# C4B63_2g211, Flagellum attachment zone protein 4 in Trypanosoma cruzi

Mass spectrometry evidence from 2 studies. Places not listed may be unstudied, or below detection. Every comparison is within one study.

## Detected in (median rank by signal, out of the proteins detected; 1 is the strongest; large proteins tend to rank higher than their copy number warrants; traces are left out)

cultured cells (Trypanosoma cruzi with Rattus norvegicus) [rank 870 of 3100 (1 study)]
cultured cells [rank 970 of 3200 (1 study)]
trypomastigotes [rank 1200 of 2300 (1 study)]

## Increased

metacyclic trypomastigotes vs epimastigotes — Trypanosoma cruzi Sylvio X10 metacyclic trypomastigotes purified from culture vs Trypanosoma cruzi Sylvio X10 epimastigotes from axenic culture — 3.4× (n=4)
cell-derived trypomastigotes vs epimastigotes — Trypanosoma cruzi Sylvio X10 cell culture-derived trypomastigotes from infected H9-C2 cardiomyocyte cultures vs Trypanosoma cruzi Sylvio X10 epimastigotes from axenic culture — 3.8× (n=4)